## Caenorhabditis elegans ELAV-Type RNA binding-protein family (etr-1)

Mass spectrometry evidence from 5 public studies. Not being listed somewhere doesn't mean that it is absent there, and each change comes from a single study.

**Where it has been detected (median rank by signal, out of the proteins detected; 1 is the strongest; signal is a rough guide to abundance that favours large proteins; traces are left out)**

* whole animal — no. 3000 of 4300 (1 study)
* young adult — no. 3400 of 5200 (2 studies, 3100 to 3700)

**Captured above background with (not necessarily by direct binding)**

* streptavidin pull-downs of biotinylated proteins from whole Caenorhabditis elegans animals; DAF-16::TurboID pull-down in daf-2(e1370) vs control line pull-down: quantified only in DAF-16 daf-2 (n=3)
* oligo(dT) pull-downs from young adult wild-type Caenorhabditis elegans worms; UV-crosslinked vs non-crosslinked oligo(dT) capture, wild type: 16-fold (n=2)
* oligo(dT) pull-downs from young adult vhl-1(ok161) mutant Caenorhabditis elegans worms; UV-crosslinked vs non-crosslinked oligo(dT) capture, vhl-1(ok161) mutant: 36-fold (n=2)